## Transgelin (TAGLN2), Sus scrofa [F1RJ93]

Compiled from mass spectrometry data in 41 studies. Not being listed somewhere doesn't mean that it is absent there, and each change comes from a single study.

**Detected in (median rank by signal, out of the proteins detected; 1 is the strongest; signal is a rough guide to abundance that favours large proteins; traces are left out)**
lung; no. 12 of 2800 (2 studies, 6 to 17)
stomach fundus; no. 20 of 2400 (1 study)
lung; no. 43 of 4200 (2 studies, 42 to 44)
lung lower lobe; no. 41 of 3200 (1 study)
lung upper lobe; no. 50 of 2900 (1 study)
peripheral blood mononuclear cells; no. 54 of 2800 (1 study)
IPEC-J2 cells (Sus scrofa with Salmonella enterica); no. 50 of 2100 (1 study)
stomach pylorus; no. 62 of 3000 (1 study)
IPEC-J2 cells; no. 55 of 2000 (1 study)
distal colon; no. 82 of 3200 (1 study)
airway leukocytes; no. 72 of 2400 (1 study)
pancreatic ductal organoids; no. 140 of 8300 (1 study)
duodenum; no. 95 of 3500 (1 study)
jejunum (Sus scrofa domesticus with Porcine epidemic diarrhea virus); no. 67 of 1300 (1 study)
jejunum; no. 85 of 1300 (1 study)
endometrium; no. 190 of 5100 (1 study)
granulosa cells; no. 180 of 3700 (2 studies, 97 to 260)
proximal colon; no. 190 of 3500 (1 study)
cecum; no. 240 of 3500 (1 study)
anterior pituitary cells; no. 330 of 6400 (1 study)
liver; no. 260 of 3700 (2 studies, 77 to 440)
pancreas; no. 360 of 6500 (2 studies, 170 to 560)
ileum; no. 280 of 3300 (1 study)
vocal fold; no. 210 of 1600 (1 study)
oocytes; no. 270 of 1700 (1 study)
blood plasma; no. 220 of 1000 (1 study)
jejunum; no. 420 of 3500 (1 study)
artery; no. 450 of 2100 (1 study)
heart left ventricle; no. 490 of 2400 (2 studies, 440 to 540)
skeletal muscle; no. 460 of 1900 (2 studies, 400 to 520)
heart; no. 520 of 2400 (1 study)
skeletal muscle; no. 340 of 780 (1 study)
heart; no. 480 of 1400 (1 study)
glomerulus; no. 540 of 1400 (1 study)
pituitary gland; no. 1400 of 6400 (1 study)
kidney; no. 1000 of 3300 (1 study)
fermented sausage (Sus scrofa with Lactococcus lactis); no. 790 of 1900 (1 study)
cerebral cortex; no. 1200 of 4600 (1 study)
caudate nucleus; no. 1300 of 5100 (1 study)
breast; no. 930 of 2200 (1 study)

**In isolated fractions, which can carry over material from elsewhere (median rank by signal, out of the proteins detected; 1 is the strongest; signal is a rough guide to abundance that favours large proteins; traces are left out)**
stomach, decellularized extracellular matrix; no. 77 of 660 (1 study)
seminal plasma, extracellular vesicles; no. 130 of 1500 (4 studies, 61 to 190)
small intestine, decellularized extracellular matrix; no. 100 of 730 (1 study)
kidney, cytosol; no. 190 of 1600 (1 study)
gastric parietal cells, stimulation-associated vesicles; no. 280 of 2400 (1 study)
gastric parietal cells, tubulovesicles; no. 300 of 2400 (1 study)
liver, cytosol; no. 250 of 1300 (1 study)
artery, decellularized extracellular matrix; no. 370 of 2400 (1 study)

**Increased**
backfat of Ningxiang barrow pigs | 360 days vs 60 days of age | 1.3x (n=3)
skeletal muscle (tibialis cranialis) of 3.5-month-old pigs | Duchenne muscular dystrophy model (DMD exon 52 deletion) vs wild type | 2.7x (n=3)